# Mus musculus Trappc3 Trafficking protein particle complex subunit 3 (entries 1 to 168 of 337)

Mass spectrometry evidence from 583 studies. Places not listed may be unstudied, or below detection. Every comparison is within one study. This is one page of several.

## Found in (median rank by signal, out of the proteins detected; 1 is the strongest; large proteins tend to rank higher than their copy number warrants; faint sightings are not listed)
- primary neurons: #120 of 9200 (1 study)
- blood myeloid cells: #360 of 6000 (1 study)
- spinal cord stem cell cultures: #600 of 7700 (1 study)
- late 1-cell embryo: #630 of 5200 (2 studies, 510 to 750)
- midbrain: #630 of 5100 (1 study)
- MII oocytes: #640 of 5200 (3 studies, 610 to 1400)
- intestine: #800 of 7800 (2 studies, 490 to 1100)
- adipose tissue: #790 of 6500 (1 study)
- late 2-cell embryo: #780 of 5200 (2 studies, 630 to 940)
- gonadal adipose tissue: #910 of 6400 (1 study)
- spinal cord macrophages: #1100 of 8400 (1 study)
- visceral adipose tissue: #960 of 6300 (2 studies, 710 to 1200)
- peritoneal macrophages: #1000 of 6800 (1 study)
- mast cells: #1000 of 6600 (1 study)
- subcutaneous white adipose tissue: #1000 of 6100 (3 studies, 930 to 1400)
- kidney glomerulus: #1200 of 8800 (1 study)
- femur: #1100 of 6200 (1 study)
- subcutaneous adipose tissue: #1100 of 6200 (2 studies, 930 to 1300)
- forearm bone: #1100 of 6400 (1 study)
- morula: #950 of 4300 (2 studies, 880 to 1000)
- pancreatic cancer organoids: #1100 of 5100 (1 study)
- calvaria: #1000 of 4600 (1 study)
- pelvis: #1200 of 6100 (1 study)
- splenic red pulp macrophages: #1200 of 6400 (1 study)
- hypothalamus: #1200 of 6200 (6 studies, 610 to 2000)
- nucleus accumbens: #1100 of 5400 (1 study)
- embryonic cerebral cortex: #1200 of 6200 (2 studies, 990 to 1400)
- epididymal white adipose tissue: #1200 of 5500 (4 studies, 720 to 2700)
- hippocampal neurons: #1300 of 7300 (2 studies, 650 to 2000)
- large intestine: #1400 of 7300 (1 study)
- GT1-7 cells: #980 of 3700 (1 study)
- pancreatic epithelial cells: #1200 of 5400 (1 study)
- alveolar macrophages: #1100 of 4000 (1 study)
- spermatocytes: #1400 of 7000 (1 study)
- microglia: #1300 of 6000 (9 studies, middle half 1100 to 1600)
- Hepa 1-6 cells: #1400 of 6100 (2 studies, 1300 to 1500)
- intestinal epithelial cells: #1500 of 7300 (1 study)
- lens fiber cells: #870 of 2300 (1 study)
- thymus: #1600 of 7800 (3 studies, 1600 to 2300)
- pancreas: #1600 of 7400 (2 studies, 1300 to 1800)
- cultured hippocampal neurons: #1200 of 4400 (1 study)
- skin: #1400 of 5500 (2 studies, 1300 to 1400)
- cortical cultures: #940 of 2700 (2 studies, 640 to 1200)
- N9 microglia: #1500 of 6300 (1 study)
- stomach: #1600 of 7700 (3 studies, 1500 to 1800)
- bone marrow-derived macrophages: #1400 of 5600 (10 studies, middle half 1200 to 1700)
- full-grown oocytes: #1100 of 3200 (2 studies, 940 to 1200)
- tenocytes: #1500 of 6200 (1 study)
- blastocyst: #1300 of 4400 (3 studies, 820 to 2300)
- lens: #1100 of 3100 (2 studies, 970 to 1200)
- γδT17 cells: #1500 of 6100 (1 study)
- NSC-34 cells: #1600 of 6300 (1 study)
- cardiac outflow tract: #1600 of 6200 (1 study)
- aorta: #1300 of 4000 (4 studies, 790 to 1800)
- cerebral cortex: #1600 of 6500 (10 studies, middle half 1300 to 1900)
- C2C12 cells: #1600 of 6100 (2 studies, 1100 to 2100)
- gonadal white adipocytes: #1800 of 7600 (1 study)
- C2C12 myotubes: #1300 of 3700 (4 studies, 330 to 2100)
- retina: #1400 of 4500 (10 studies, middle half 1100 to 1500)
- paw skin: #1700 of 6900 (2 studies, 1500 to 1900)
- hematopoietic progenitor cells: #1700 of 6600 (1 study)
- brain: #1500 of 5400 (37 studies, middle half 1200 to 1900)
- neuroblastoma tumor: #1900 of 8200 (2 studies, 1600 to 2200)
- lung: #1600 of 5700 (19 studies, middle half 1100 to 2000)
- nucleus pulposus: #1400 of 4300 (1 study)
- neural retina: #1700 of 6200 (2 studies, 1400 to 1900)
- cerebellum: #1500 of 5500 (9 studies, middle half 1400 to 1700)
- bone marrow: #1700 of 6200 (3 studies, 1400 to 1700)
- cortical cultures (Mus musculus with Human alphaherpesvirus 1): #1300 of 4100 (1 study)
- liver-recruited macrophages: #1400 of 4600 (1 study)
- activated splenocytes: #1500 of 5000 (1 study)
- AML12 cells: #1600 of 5600 (2 studies, 1300 to 1900)
- kidney tubules: #1700 of 6100 (2 studies, 1600 to 1800)
- spleen: #1800 of 6600 (11 studies, middle half 1700 to 2300)
- 2-cell embryo: #830 of 1500 (1 study)
- Hoxb8-derived neutrophils: #1400 of 3900 (1 study)
- dentate gyrus granule cell layer: #1300 of 3700 (1 study)
- immortalized bone marrow-derived macrophages: #1600 of 5400 (2 studies, 1300 to 1900)
- peripheral nerve: #1200 of 2900 (1 study)
- thalamus: #2100 of 8800 (1 study)
- inhibitory forebrain neurons: #1400 of 3800 (1 study)
- pancreatic cancer cells: #1900 of 7100 (1 study)
- hippocampal CA pyramidal cell layer: #1400 of 3800 (1 study)
- cortical astrocytes: #1800 of 6500 (1 study)
- brain endothelial cells: #1600 of 4900 (4 studies, 920 to 2500)
- Hoxb8-derived macrophages: #1600 of 5100 (2 studies, 730 to 2500)
- BV-2 cells: #1800 of 6000 (5 studies, 1500 to 3800)
- liver sinusoidal endothelial cells: #1800 of 6500 (1 study)
- lung fibroblasts: #1900 of 7100 (1 study)
- lung tumor: #1600 of 5000 (2 studies)
- saliva: #1200 of 2700 (1 study)
- germinal vesicle oocytes: #1400 of 3800 (2 studies, 980 to 1900)
- oocytes: #1400 of 3600 (4 studies, 1200 to 1600)
- embryo: #1700 of 5400 (2 studies, 640 to 2800)
- cortical neurons: #1700 of 5200 (8 studies, middle half 1200 to 1900)
- hippocampus: #1600 of 4400 (33 studies, middle half 1300 to 1900)
- NIH-3T3 cells: #1600 of 4600 (6 studies, 790 to 1700)
- colon: #1600 of 4800 (7 studies, 920 to 2600)
- renal proximal tubule cells: #1100 of 2000 (1 study)
- round spermatids: #1900 of 6100 (2 studies, 1700 to 2000)
- MEF cells: #1700 of 5100 (1 study)
- activated B cells: #2100 of 7800 (2 studies, 2000 to 2200)
- sciatic nerve: #1900 of 6400 (5 studies, 1400 to 2400)
- preosteoclasts: #1800 of 5600 (1 study)
- BMA3.1A7 cells: #1800 of 5500 (1 study)
- neocortex: #1700 of 5100 (1 study)
- CD4+ T cells: #2000 of 6600 (8 studies, middle half 1700 to 2500)
- pericytes: #1700 of 5000 (1 study)
- brown adipose tissue: #1700 of 4700 (8 studies, middle half 1600 to 1800)
- embryo head: #2100 of 7400 (1 study)
- small cell lung cancer cells: #1900 of 5700 (1 study)
- metaphase II oocytes: #1000 of 1600 (1 study)
- bone marrow-derived dendritic cells: #1300 of 2900 (2 studies, 1300 to 1400)
- heart: #1700 of 4500 (21 studies, middle half 1500 to 1900)
- primary hepatocytes: #1800 of 4900 (2 studies, 1400 to 2100)
- calvarial osteoblasts: #1700 of 4800 (1 study)
- bone marrow-derived dendritic cells (Mus musculus with Murine coronavirus): #1300 of 2600 (1 study)
- hippocampal slice culture: #1100 of 1800 (1 study)
- intestinal organoids: #1900 of 5300 (2 studies, 1500 to 2200)
- prefrontal cortex: #1900 of 5600 (4 studies, 1600 to 2800)
- CD8+ T cells: #2100 of 6700 (11 studies, middle half 1700 to 3200)
- bone marrow neutrophils: #1600 of 4000 (3 studies, 1300 to 2500)
- fibroblasts: #2300 of 7900 (1 study)
- small intestine: #2000 of 6000 (2 studies, 1100 to 2900)
- forepaw: #1100 of 1800 (1 study)
- immortalized macrophages: #1800 of 4900 (1 study)
- skeletal muscle: #1600 of 3800 (9 studies, middle half 1400 to 1900)
- cortex: #1700 of 4200 (3 studies, 1600 to 1900)
- embryonic fibroblasts: #1900 of 5500 (21 studies, middle half 1800 to 2100)
- glomeruli: #2600 of 9700 (1 study)
- lung neutrophils: #1700 of 4000 (2 studies, 1600 to 1700)
- circle of Willis: #1700 of 4000 (1 study)
- mini-oocytes: #2000 of 6000 (1 study)
- RAW264.7 cells: #1900 of 5300 (3 studies, 1400 to 2300)
- olfactory bulb: #1600 of 3600 (3 studies, 1100 to 2500)
- dorsal root ganglion: #2300 of 7900 (3 studies, 1900 to 3000)
- B16-F10 cells: #2300 of 7400 (1 study)
- forebrain: #2300 of 7600 (1 study)
- left ventricle: #1800 of 4700 (4 studies, 810 to 2200)
- striatum: #2000 of 5400 (8 studies, middle half 1300 to 2500)
- J774A.1 cells: #2100 of 5900 (1 study)
- gastrocnemius muscle: #1600 of 3800 (4 studies, 1300 to 2300)
- synovial fluid cells: #1500 of 3100 (1 study)
- Paneth cells (Mus musculus with Salmonella enterica): #1800 of 4600 (1 study)
- distal colon: #2100 of 6000 (1 study)
- osteoclasts: #1600 of 3400 (1 study)
- muscle stem cells: #2100 of 5900 (2 studies, 1300 to 2900)
- testis: #2100 of 5500 (8 studies, middle half 1800 to 2300)
- Neuro-2a cells: #2300 of 6900 (3 studies, 1500 to 2600)
- iKras PDAC cells: #2000 of 5100 (1 study)
- jejunum: #2100 of 5400 (3 studies, 1700 to 2200)
- soleus muscle: #1900 of 4500 (6 studies, 1200 to 3000)
- prostate: #1600 of 3100 (2 studies, 1300 to 1800)
- marginal zone B cells: #2000 of 4900 (1 study)
- splenic marginal zone B cells: #2000 of 4900 (1 study)
- spermatogonia: #2400 of 7300 (1 study)
- CLU177 cells: #1800 of 4100 (1 study)
- bEnd.3 cells: #2100 of 5300 (2 studies, 1900 to 2300)
- heart left ventricle: #1800 of 4200 (3 studies, 1600 to 2300)
- cortical thymic epithelial cells: #1500 of 2900 (1 study)
- Hoxb8 progenitor cells: #2000 of 4800 (1 study)
- proximal colon: #2200 of 5900 (1 study)
- kidney: #2200 of 5800 (20 studies, middle half 1700 to 2600)
- 1-cell embryo: #1300 of 2000 (2 studies, 950 to 1600)
- Paneth cells: #2000 of 4600 (1 study)
- monocytic MDSCs: #1300 of 1900 (1 study)
- ileum: #2300 of 6100 (1 study)
- MPC3 cells: #1500 of 2500 (1 study)